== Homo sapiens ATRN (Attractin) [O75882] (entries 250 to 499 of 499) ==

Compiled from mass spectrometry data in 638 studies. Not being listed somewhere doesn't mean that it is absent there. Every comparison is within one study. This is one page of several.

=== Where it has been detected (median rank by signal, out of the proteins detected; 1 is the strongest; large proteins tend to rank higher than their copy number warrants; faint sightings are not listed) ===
- skin tumor | rank 4400 of 6500 (1 study)
- brain microvascular endothelial cells | rank 4400 of 6500 (2 studies, 3400 to 5400)
- HEK293T cells | rank 4700 of 7500 (6 studies, 2300 to 6800)
- SEM cells | rank 4900 of 8100 (1 study)
- kidney tubulointerstitium | rank 4500 of 6800 (1 study)
- SW480 cells | rank 4900 of 7900 (1 study)
- Flp-In T-REx 293 cells | rank 5000 of 8300 (1 study)
- MCF10A cells | rank 4700 of 7300 (3 studies, 3900 to 6400)
- giant cell tumor of bone cells | rank 4600 of 7000 (1 study)
- T-REx-293 cells | rank 5200 of 8900 (1 study)
- MEL202 R625G-DEG cells | rank 4900 of 7900 (1 study)
- DAOY cells | rank 4700 of 7000 (1 study)
- cholangiocytes | rank 4800 of 7500 (1 study)
- Calu-3 cells (Homo sapiens with Severe acute respiratory syndrome coronavirus 2) | rank 4800 of 7400 (2 studies, 4600 to 5000)
- PANC-1 cells | rank 5100 of 8400 (1 study)
- MelJuSo cells | rank 4600 of 6700 (1 study)
- BLM cells | rank 5000 of 7700 (1 study)
- articular chondrocytes | rank 4800 of 7200 (1 study)
- 1321N1 cells | rank 6000 of 11000 (1 study)
- HFFF-TERT fibroblasts (Homo sapiens with human cytomegalovirus) | rank 4900 of 7300 (1 study)
- MDA-MB-468 cells | rank 6000 of 11000 (1 study)
- VCaP cells | rank 4900 of 7100 (1 study)
- trophectoderm-like cells | rank 5400 of 8600 (1 study)
- NB1 cells | rank 5300 of 8300 (2 studies, 4400 to 6200)
- skin organoid epidermis | rank 4900 of 7100 (1 study)
- 22Rv1 cells | rank 5000 of 7300 (1 study)
- NALM-6 cells | rank 5300 of 8100 (1 study)
- SW620 cells | rank 5300 of 7900 (1 study)
- H441 cells | rank 5200 of 7600 (1 study)
- HaCaT cells | rank 5400 of 8100 (2 studies, 4500 to 6200)
- IMR-90 cells | rank 5200 of 7500 (1 study)
- KCNR cells | rank 5600 of 8700 (1 study)
- endothelial colony forming cells | rank 5600 of 8300 (1 study)
- MM.1S cells | rank 5700 of 8300 (1 study)
- JJN-3 cells | rank 5800 of 8400 (1 study)
- Merkel cell carcinoma xenograft tumor (Homo sapiens with Mus musculus) | rank 7000 of 11000 (1 study)

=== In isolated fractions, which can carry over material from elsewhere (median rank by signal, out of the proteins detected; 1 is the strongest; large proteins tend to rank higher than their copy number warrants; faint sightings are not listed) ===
- blood plasma, perchloric acid-soluble fraction | rank 30 of 660 (1 study)
- HCC4006 cells, culture medium | rank 53 of 850 (1 study)
- primary NK cells, extracellular vesicles | rank 81 of 1700 (1 study)
- HCC4018 cells, culture medium | rank 98 of 1500 (1 study)
- HBEC34-KT cells, culture medium | rank 98 of 1400 (1 study)
- bronchoalveolar lavage fluid, depleted of abundant proteins | rank 120 of 1700 (1 study)
- endometrial stromal cells, culture medium | rank 77 of 620 (1 study)
- PANC-1 cells, culture medium | rank 130 of 1600 (3 studies, 94 to 780)
- blood plasma, depleted of abundant proteins | rank 82 of 640 (28 studies, middle half 68 to 95)
- blood serum, depleted of abundant proteins | rank 82 of 570 (13 studies, middle half 65 to 100)
- nasal epithelial cells, mucus | rank 220 of 4000 (1 study)
- blood plasma, depleted of abundant proteins (Homo sapiens with Salmonella enterica) | rank 67 of 350 (1 study)
- bronchial epithelial cells, mucus | rank 230 of 4000 (1 study)
- HaCaT cells, cell surface | rank 130 of 1100 (1 study)
- plasma cells, cell surface | rank 230 of 3500 (1 study)
- H1975 cells, culture medium | rank 120 of 920 (2 studies, 77 to 170)
- RKO cells, culture medium | rank 190 of 2200 (1 study)
- HF-TERT fibroblasts, cell surface (Homo sapiens with human cytomegalovirus) | rank 170 of 1700 (1 study)
- mesenchymal stromal cells, extracellular vesicles | rank 190 of 2200 (1 study)
- A431 cells, culture medium | rank 140 of 1100 (1 study)
- HFFF-TERT fibroblasts, cell surface | rank 180 of 1900 (2 studies, 150 to 210)
- cerebrospinal fluid, depleted of abundant proteins | rank 160 of 1500 (2 studies, 120 to 210)
- HPDE cells, culture medium | rank 200 of 2000 (1 study)
- LS1034 cells, culture medium | rank 360 of 5700 (1 study)
- MCF-7 cells, extracellular vesicles | rank 220 of 2000 (1 study)
- ascites, depleted of abundant proteins | rank 100 of 420 (1 study)
- synovial fluid, depleted of abundant proteins | rank 94 of 350 (1 study)
- cerebrospinal fluid, extracellular vesicles | rank 180 of 1300 (1 study)
- THP-1 cells, cell surface | rank 120 of 540 (1 study)
- NCI-H2081 cells, culture medium | rank 210 of 1400 (1 study)
- A549 cells, culture medium | rank 290 of 2900 (2 studies, 180 to 400)
- SW1573 cells, culture medium | rank 170 of 970 (1 study)
- AsPC-1 cells, culture medium | rank 200 of 1300 (1 study)
- HEK293 cells, culture medium | rank 250 of 1900 (2 studies, 120 to 370)
- H3255 cells, culture medium | rank 170 of 840 (1 study)
- RPE-1 cells, culture medium | rank 120 of 410 (1 study)
- HCC4011 cells, culture medium | rank 180 of 850 (1 study)
- colorectal cancer cell lines, culture medium | rank 390 of 4100 (1 study)
- bone marrow mesenchymal stromal cells, culture medium | rank 280 of 1900 (1 study)
- 1411H cells, culture medium | rank 200 of 990 (1 study)
- metastatic melanoma tissue, extracellular vesicles | rank 510 of 6000 (1 study)
- leukocyte- and platelet-rich fibrin, culture medium | rank 210 of 900 (1 study)
- MIA PaCa-2 cells, culture medium | rank 300 of 1900 (2 studies, 94 to 500)
- pancreatic stellate cells, cell surface | rank 290 of 1800 (1 study)
- adipose-derived stem cells, culture medium | rank 190 of 700 (1 study)
- amniotic fluid, depleted of abundant proteins (Homo sapiens with Human cytomegalovirus) | rank 220 of 960 (1 study)
- keratinocytes, culture medium | rank 260 of 1400 (2 studies, 200 to 330)
- cancer-associated fibroblasts, culture medium | rank 460 of 4100 (1 study)
- amniotic fluid, extracellular vesicles | rank 460 of 4100 (2 studies, 440 to 490)
- MIA PaCa-2 cells, cell surface | rank 270 of 1300 (1 study)
- HEK293T cells, REEP5-positive ER membrane vesicles | rank 460 of 3700 (1 study)
- N/TERT keratinocytes, cell surface | rank 400 of 2800 (1 study)
- HaCaT cells, culture medium | rank 250 of 1100 (1 study)
- Expi293F cells, extracellular vesicles | rank 430 of 2900 (1 study)
- SW480 cells, culture medium | rank 500 of 3700 (2 studies, 480 to 510)
- pancreatic stellate cells, culture medium | rank 280 of 1100 (1 study)
- HEK293T cells, SEC61b-positive ER membrane vesicles | rank 350 of 1700 (1 study)
- myotubes, culture medium | rank 430 of 2500 (1 study)
- glioblastoma cells, culture medium | rank 410 of 2300 (1 study)
- fibroblasts, culture medium | rank 360 of 1700 (1 study)
- T128 cells, cell surface | rank 480 of 2800 (1 study)
- lung cancer cell lines, culture medium | rank 590 of 4100 (1 study)
- stem cells from human exfoliated deciduous teeth, culture medium | rank 430 of 2100 (1 study)
- PANC-1 cells, cell surface | rank 370 of 1400 (1 study)
- HCT116 cells, culture medium | rank 490 of 2500 (1 study)
- Caco-2 cells, culture medium | rank 460 of 2200 (1 study)
- dental pulp stem cells, culture medium | rank 480 of 2300 (1 study)
- BxPC-3 cells, culture medium | rank 550 of 2600 (1 study)
- HEK293T cells, extracellular vesicles | rank 530 of 2300 (4 studies, 450 to 840)
- OMM2.5 cells, extracellular vesicles | rank 460 of 1600 (1 study)
- pancreatic cancer cell lines, culture medium | rank 740 of 4100 (1 study)
- MDA-MB-231 cells, extracellular vesicles | rank 510 of 1900 (1 study)
- iPSC-derived astrocytes, culture medium | rank 700 of 3100 (1 study)
- A549 cells, late endosomes (Homo sapiens with Influenza A virus) | rank 1100 of 7200 (1 study)
- MDA-MB-468 cells, culture medium | rank 640 of 2400 (1 study)
- HEK293T cells, lysosomes | rank 760 of 2600 (1 study)
- A549 cells, early endosomes (Homo sapiens with Influenza A virus) | rank 1300 of 7400 (1 study)
- pancreatic ductal adenocarcinoma cells, secretome | rank 920 of 3100 (1 study)
- ASC52telo cells, extracellular vesicles | rank 1100 of 3700 (1 study)
- Huh7 cells, cytoplasm | rank 1600 of 5700 (1 study)
- angular gyrus, sarkosyl-insoluble fraction | rank 1900 of 7500 (1 study)
- HEK293T cells, microsomes | rank 1800 of 6400 (1 study)

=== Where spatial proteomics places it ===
- plasma membrane | U2OS cells, liver, SGBS preadipocytes, iNeurons, A549 cells
- endoplasmic reticulum (UniProt gives cell membrane and secreted) | MRC-5 cells, SGBS adipocytes

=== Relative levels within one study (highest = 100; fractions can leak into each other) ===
- biliary tract cancer cell lines 100, autonomic ganglia cancer cell lines 98, prostate cancer cell lines 89, thyroid cancer cells 89, down to haematopoietic and lymphoid cancer cell lines 31
- HCC1187 cells 100, HCC1569 cells 99, SK-BR-3 cells 81, BT-549 cells 74, down to HCC70 cells 47
- HCC38 cells 100, T47D cells 80, CAL-51 cells 67, SUM149PT cells 62, down to MCF7 cells 54
- MV4-11 cells 100, THP-1 cells 53, SIG-M5 cells 50, U-937 cells 46, down to UT-7 cells 5
- TALL-104 cells 100, COG-LL-402h cells 76, COG-LL-317 cells 70, CCRF-CEM cells 66, down to KARPAS-45 cells 17
- TT cells 100, COR-L24 cells 81, KYSE-270 cells 75, SU.86.86 cells 27
- NCI-H1975 cells 100, A431 cells 93, SK-MEL-2 cells 84, SK-MEL-147 cells 69, down to K562 cells 19
- fractions of blood plasma: depleted of abundant proteins 100, whole 23, extracellular vesicles 17
- fractions of HEK293T cells: REEP5-positive ER membrane vesicles 100, microsomes 19, whole 6
- fractions of HEK293T cells: SEC61b-positive ER membrane vesicles 100, microsomes 25, whole 11

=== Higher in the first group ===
- human 22Rv1 prostate cancer cells; long-term zinc treatment vs untreated: 2.8× (n=3)
- blood plasma of children; MIS-C fully recovered vs MIS-C acute stage: 1.6× (n=8)
- serum from human adults depleted of abundant proteins; 4 months after COVID-19 vs acute phase: 1.9× (n=16)
- human C3A hepatocellular carcinoma cells; 3D culture vs 2D culture: 1.8× (n=3)
- cerebrospinal fluid from human patients; subarachnoid hemorrhage vs control: 1.9× (n=4)
- primary human coronary artery endothelial cells cultured for 7 days; 1% O2 vs 20% O2 for 7 days: 1.7× (n=5)
- 10-week cortical organoids differentiated from human induced pluripotent stem cells vs human induced pluripotent stem cells (UCLiOO017-A-1 line); cortical organoids (IDMA medium) vs undifferentiated iPSCs: 5× (n=3)
- 10-week cortical organoids differentiated from human induced pluripotent stem cells vs human induced pluripotent stem cells (UCLiOO017-A-1 line); cortical organoids (BrainPhys medium) vs undifferentiated iPSCs: 5.5× (n=3)
- cultured human cells (FamC set); Torin plus ATR inhibitor vs Torin alone: 1.3× (n=4)
- human neural stem cells differentiated in culture for 14 days vs human neural stem cells in culture; 14 days of differentiation (PBS) vs undifferentiated: 1.9× (n=3)
- human neocortex-derived neuroepithelial stem cell cultures; 30 days of differentiation vs undifferentiated stem cells: 1.6× (n=3)
- human neocortex-derived neuroepithelial stem cell cultures; 60 days of differentiation vs undifferentiated stem cells: 2× (n=3)
- human neocortex-derived neuroepithelial stem cell cultures; 90 days of differentiation vs undifferentiated stem cells: 2.3× (n=3)
- human HEK293 Flp-In T-REx cells; ATP5MG-tFT expression vs no fusion protein: quantified only in ATP5MG-tFT (n=4)
- human HEK293 cells; AOX expression in COX6B1 knockout vs COX6B1 knockout: 1.6× (n=3)
- human HEK293T cells; chronic heat stress 39 °C for 4 days vs 37 °C, wild type: 1.5× (n=3)
- human HT29 colorectal cancer cells; PHD2 and GSTP1 double knockout vs control: 1.5× (n=3)
- H9 human embryonic stem cells differentiating into induced neurons by NGN2 induction; day 4 vs day 0 of neuronal differentiation: 1.4× (n=2)
- H9 human embryonic stem cells differentiating into induced neurons by NGN2 induction; day 6 vs day 0 of neuronal differentiation: 1.5× (n=2)
- H9 human embryonic stem cells differentiating into induced neurons by NGN2 induction; day 8 vs day 0 of neuronal differentiation: 1.5× (n=2)
- H9 human embryonic stem cells differentiating into induced neurons by NGN2 induction; day 10 vs day 0 of neuronal differentiation: 1.8× (n=2); this study has 2 more such comparisons
- human iPSC-derived cells carrying doxycycline-inducible NGN2, cultured feeder-free; day 7 of neuronal induction vs undifferentiated iPSCs: 2× (n=3)
- human iPSC-derived cells carrying doxycycline-inducible NGN2, cultured feeder-free; day 14 of neuronal induction vs undifferentiated iPSCs: 2.1× (n=3)
- infrarenal abdominal aorta tissue from human adults; aneurysm tissue without thrombus vs control aorta: 4.6× (n=5)
- human induced pluripotent stem cells differentiated into keratinocytes in culture; day 17 of differentiation vs day 0: 1.5× (n=5)
- human KOLF2.1J iPSCs differentiated into neurons in culture; day 7 of neuronal differentiation vs undifferentiated iPSCs: 2.1× (n=5)
- human KOLF2.1J iPSCs differentiated into neurons in culture; day 10 of neuronal differentiation vs undifferentiated iPSCs: 2.3× (n=5)
- human KOLF2.1J iPSCs differentiated into neurons in culture; day 14 of neuronal differentiation vs undifferentiated iPSCs: 2.6× (n=5)
- human KOLF2.1J iPSCs differentiated into neurons in culture; day 21 of neuronal differentiation vs undifferentiated iPSCs: 3.1× (n=5)
- human KOLF2.1J iPSCs differentiated into neurons in culture; day 28 of neuronal differentiation vs undifferentiated iPSCs: 2.9× (n=5)
- human NGN3-inducible iPSC-derived neurons (NGN3m line) differentiated in culture; day 5 vs day 3 of doxycycline-induced NGN3 differentiation: quantified only in Day 5 (n=3)
- human Ff-I01 iPSCs differentiated into hepatocyte-like cells in 2D culture; day 7 of differentiation vs day 0 iPSCs: 2.2× (n=3)
- human Ff-I01 iPSCs differentiated into hepatocyte-like cells in 2D culture; day 9 of differentiation vs day 0 iPSCs: 2.7× (n=3)
- human Ff-I01 iPSCs differentiated into hepatocyte-like cells in 2D culture; day 11 of differentiation vs day 0 iPSCs: 3.4× (n=3)
- human Ff-I01 iPSCs differentiated into hepatocyte-like cells in 2D culture; day 13 of differentiation vs day 0 iPSCs: 4.8× (n=3); this study has 2 more such comparisons
- human jejunal enteroids derived from adult stem cells; basal-out suspension culture vs Matrigel culture, both in differentiation medium for 6 days: 6.8× (n=4)
- human jejunal enteroids derived from adult stem cells; apical-out suspension culture vs Matrigel culture, both in differentiation medium for 6 days: 3.5× (n=4)
- human K029A melanoma cells; pitavastatin (24 h) vs DMSO, in BRAF-inhibitor resistant cells: 1.3× (n=3)
- lysosomes isolated by Lyso-IP from human K562 CRISPRi cells (total lysosomal extract); MYLIP knockdown vs non-targeting control: 1.5× (n=3)
- lysosomes isolated by Lyso-IP from human K562 CRISPRi cells (total lysosomal extract); ATP6V1E1 knockdown vs non-targeting control: 1.7× (n=3)
- culture medium of human kidney PDGFRβ+ mesenchymal cells; TGF-β1 (48 h) vs untreated: 1.3× (n=3)
- culture medium of human kidney PDGFRβ+ mesenchymal cells; TGF-β1 (72 h) vs untreated: 1.5× (n=3)
- liver tissue from patients with hepatocellular carcinoma; hepatocellular carcinoma tumor vs adjacent non-tumor tissue: 2.1× (n=124)
- human LUHMES cells differentiated towards neurons in culture; day 15 of differentiation vs day 0, wild type: 2.1× (n=3)
- human MCF-7 breast cancer cells FACS-sorted from 3D spheroids; co-culture with neural progenitor cells vs spheroids alone: 1.5× (n=4)
- human MCF7 breast cancer cells; STARD7 shRNA knockdown vs control shRNA: 1.8× (n=3)
- human MDA-MB-231 breast cancer cells; palbociclib (7 days) vs DMSO, in serum-containing medium: 2× (n=2)
- human MDA-MB-231 breast cancer cells; palbociclib (7 days) vs DMSO, serum-free medium for the last 24 h: 1.3× (n=3)
- human OCI-Ly8 diffuse large B cell lymphoma cells; DOT1L inhibitor plus EZH2 inhibitor vs DMSO: 1.5× (n=4)
- human PANC-1 pancreatic cancer cells; RMC-7977 (168 h) vs DMSO: 1.7× (n=3)
- human ReNcell neural stem cells differentiated into neurons; day 3 vs day 0 of neuronal induction, 2D culture: 1.4× (n=2)
- human ReNcell neural stem cells differentiated into neurons; day 8 vs day 0 of neuronal induction, 2D culture: 1.4× (n=2)
- human ReNcell neural stem cells differentiated into neurons; day 18 vs day 0 of neuronal induction, 2D culture: 1.4× (n=2)
- human SH-SY5Y neuroblastoma cells; differentiated vs undifferentiated, wild type: 2.1× (n=3)
- small extracellular vesicles from human triple-negative breast cancer cells; chloroquine vs untreated: 1.4× (n=3)
- human naive pluripotent stem cells differentiated in 2D culture toward trophectoderm; 2% DMSO vs N2B27 medium without DMSO: 1.8×
- human U251 glioblastoma cells under continuous temozolomide treatment; temozolomide for 10 days vs untreated: 1.6× (n=5)
- tissue-engineered human veins; reconditioning with whole blood vs decellularized: 6.3× (n=15)
- human WaGa Merkel cell carcinoma cells; TA shRNA knockdown vs no knockdown, both with doxycycline for 9 days: 1.6× (n=3)

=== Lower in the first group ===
- 3D intestinal tissue model of human colon; Entamoeba histolytica infection vs uninfected: quantified only in uninfected (n=3)
- conditioned serum-free medium of human adipose-derived mesenchymal stem cells; electrical stimulation vs unstimulated: 2.5× (n=3)
- high-abundance-protein-depleted serum from adult humans; COVID-19 patients vs healthy controls: 1.5× (n=7)
- serum extracellular vesicles from healthy adult volunteers in a TB risk study; prevalent TB vs controls: 1.5× (n=16)
- extracellular vesicles isolated from human serum; prevalent tuberculosis vs controls: 1.5× (n=16)
- serum from human adults; ARDS vs healthy controls: 1.7× (n=5)
- surgically resected breast tissue from patients with triple-negative breast cancer; triple-negative breast tumor vs matched adjacent non-tumor tissue: 4.1× (n=9)
- human Caco-2 cells; TNFa-mix vs untreated: 1.8× (n=6)
- human Calu-3 cells; SARS-CoV-2 infection (24 h) vs mock: 1.4× (n=3)
- human HEK293 cells; BI03058451 (1 µM, 24 h) vs DMSO: 1.3× (n=3)
- human HEK293 cells; cycloheximide (100 µg/ml, 24 h) vs DMSO: 1.3× (n=3)
- human HEK293 cells; CC-885 (1 µM, 24 h) vs DMSO: 1.4× (n=3)
- human HEK293 cells; COX6B1 knockout vs wild type: 2.5× (n=3)
- human HEK293 wild-type cells; hypoxia (1% O2, 1 week) vs normoxia (21% O2): 2× (n=3)
- human Hep3B hepatoma cells with endogenous PNPLA3 (HiBiT-tagged); PNPLA3-I148M vs wild-type PNPLA3, both treated with oleic acid for 16 h: 1.3× (n=8)
- immature hepatocytes (day 16 of differentiation) derived from human embryonic stem cells; HNF4A DNA-binding domain deletion vs wild type, at day 16: 1.7× (n=4)
- human HMC3 microglial cells; narciclasine (24 h) vs DMSO: 1.9× (n=3)
- human Huh7.5 hepatoma cells transduced with lentivirus; Zika virus infection vs mock, in empty-vector control cells: 1.9× (n=4)
- human hiPSC-derived Ngn2-induced neurons vs human hiPSCs; Ngn2-induced neurons (18 days) vs hiPSCs: 1.9× (n=2)
- human iPSC-derived cardiomyocytes; day 60 vs day 5 of maturation, cTnC D65A mutant: quantified only in D65A day 5 (n=3)
- human iPSC-derived (KOLF2.1J) neurons differentiated for 21 days; HSV-1 (MOI 1, 5 days) vs mock infection: 1.7× (n=3)
- human K029A melanoma cells; chronic BRAF-inhibitor resistant vs parental, both DMSO-treated: 1.5× (n=3)
- RIPA-soluble protein fraction of human liver tissue; severe alcohol-related hepatitis vs healthy liver: 3.4× (n=11)
- human MDA-MB-231 breast cancer cells; PLXNB2 siRNA knockdown vs control siRNA, both as clusters: 3.9× (n=3)
- serum-free culture medium of human MDA-MB-231 breast cancer cells; palbociclib (7 days) vs DMSO: 1.4× (n=3)
- human MDA-MB-231 triple-negative breast cancer cells; TR-57 (150 nM, 48 h) vs DMSO vehicle: 1.9× (n=11)
- human PaTu-8988T pancreatic cancer cells; 5 uM brequinar (24 h) vs DMSO: 1.4× (n=3)
- human induced pluripotent stem cell-derived retinal pigment epithelium monolayers; 12 h after enzymatic dissociation vs undissociated monolayer: 1.6× (n=3)
- human induced pluripotent stem cell-derived retinal pigment epithelium monolayers; 48 h after enzymatic dissociation vs undissociated monolayer: 2× (n=3)
- human SEM B-cell acute lymphoblastic leukemia cells carrying an auxin-inducible degron on CTCF; CTCF degradation by IAA (24 h) vs untreated: 1.3× (n=3)
- human SEM B-cell acute lymphoblastic leukemia cells carrying an auxin-inducible degron on CTCF; CTCF degradation by IAA (48 h) vs untreated: 1.4× (n=3)
- human SH-SY5Y neuroblastoma cells; retinoic acid then retinoic acid plus TPA in 3% FBS for 6 days vs undifferentiated: 1.8× (n=3)
- human SUM159 breast cancer cells; MZ1-resistant vs parental: quantified only in parental (n=4)
- human SW620 colorectal adenocarcinoma cells vs human SW480 colorectal adenocarcinoma cells; SW620 vs SW480 cells: 1.4× (n=3)
- culture supernatant of human THP-1 cells; TNF plus cycloheximide (24 h) vs before treatment: 2× (n=4)
- PMA-differentiated human THP-1 macrophages vs human THP-1 cells; PMA-differentiated M0 macrophages vs undifferentiated THP-1 monocytes: 1.9× (n=3)
- urine of adult people; CKD stage 5 vs healthy controls: 2.2× (n=6)
- urine of adult people; CKD stage 5 vs CKD stage 1: 3× (n=9)
- urine of people in living kidney transplantation; recipients 4 weeks after transplantation vs donors before transplantation: 2.1× (n=23)
- urine of people in living kidney transplantation; recipients 1 year after transplantation vs donors before transplantation: 1.6× (n=4)

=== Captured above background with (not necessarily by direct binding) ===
- anti-HA pull-downs from human A549 cells constitutively expressing HA-tagged proteins; HA-calnexin pull-down vs HA tag alone, mock-infected: quantified only in CNX mock (n=4)
- lysosome immunoprecipitations from human 293T cells expressing tagged TMEM192; TMEM192-3xHA vs TMEM192-2xFLAG IP, in parental cells: quantified only in PAR HA LysoIP (n=4)
- lysosome immunoprecipitations from human 293T cells expressing tagged TMEM192; TMEM192-3xHA vs TMEM192-2xFLAG IP, in TECPR2 mutant cells: quantified only in MUT HA LysoIP (n=4)
- culture medium of human 293T cells; biotinylated glycoproteins vs non-biotinylated background, parental cells: 5.9× (n=4)
- culture medium of human 293T cells; biotinylated glycoproteins vs non-biotinylated background, TECPR2 mutant cells: 13× (n=4); this study has 2 more such comparisons
- streptavidin pull-downs of APEX2-biotinylated proteins from human HEK293T cells; endosome APEX2 (2xFYVE) vs cytosolic APEX2 (NES): 15× (n=3)

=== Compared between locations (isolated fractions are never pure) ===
- Homo sapiens ascites; EV-rich SEC fraction vs bulk protein SEC fraction: 15× lower (n=12)
- Homo sapiens cerebrospinal fluid; extracellular vesicles vs input CSF: 2.2× higher (n=2, technical repeats)
- Homo sapiens extracellular vesicles; cerebrospinal fluid vs blood plasma, medulloblastoma patients: 1.6× lower (n=3)
- conditioned medium of human DiFi colorectal cancer cells; exomeres vs extracellular vesicle pellet, 2D culture: quantified only in Exomere 2D (n=3)
- conditioned medium of human DiFi colorectal cancer cells; supermeres vs extracellular vesicle pellet, 2D culture: quantified only in Supermere 2D (n=3)
- conditioned medium of human DiFi colorectal cancer cells; exomeres vs extracellular vesicle pellet, 3D culture: 21× higher (n=3)
- conditioned medium of human DiFi colorectal cancer cells; supermeres vs extracellular vesicle pellet, 3D culture: 13× higher (n=3)
- conditioned medium of human DiFi colorectal cancer cells grown in a 3D hollow-fiber bioreactor; non-vesicular fraction vs small EVs: 7× lower (n=4)
- human HEK293T cells expressing cleavable epitope-tagged REEP5; microsomes vs cell lysate: 2.7× higher (n=3)
- human HEK293T cells expressing cleavable epitope-tagged SEC61b; microsomes vs cell lysate: 2.1× higher (n=3)
- Homo sapiens; HT-29 cells vs iPSCs: 1.5× lower (n=3)
- extracellular vesicles from conditioned medium of human Jurkat cells; 100,000 g pellet vs 10,000 g pellet: 3.6× higher (n=3)
- serum-free conditioned medium of human MRC5 lung fibroblasts; extracellular vesicle fraction vs soluble factor fraction: 4.9× lower (n=5)
- Homo sapiens; RKO cells vs iPSCs: 1.4× lower (n=3)
- Homo sapiens trophectoderm stem cells; extracellular vesicles vs whole cell lysate: quantified only in EVs (n=6)